**Serine/threonine-protein phosphatase CPPED1 (CPPED1), Gallus gallus [A0A1D5PJC6]**

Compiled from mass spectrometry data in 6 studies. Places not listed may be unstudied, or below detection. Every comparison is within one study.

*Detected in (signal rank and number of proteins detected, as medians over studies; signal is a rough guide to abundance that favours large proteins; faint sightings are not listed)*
• liver — #880 of 5300 (1 study)
• chondrogenic micromass culture — #2200 of 5900 (1 study)
• bursa of Fabricius (Gallus gallus with Reticuloendotheliosis virus) — #3000 of 5600 (1 study)
• DT40 cells — #3300 of 6100 (1 study)
• brain — #3700 of 6300 (1 study)

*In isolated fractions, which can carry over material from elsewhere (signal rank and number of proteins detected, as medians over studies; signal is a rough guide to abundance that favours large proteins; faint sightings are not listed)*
• DT40 cells, chromatin — #1600 of 5700 (1 study)

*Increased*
• chondrogenic micromass cultures from chicken embryonic limb bud chondroprogenitor cells | day 6 vs day 1 of chondrogenic culture | 2.2-fold (n=3)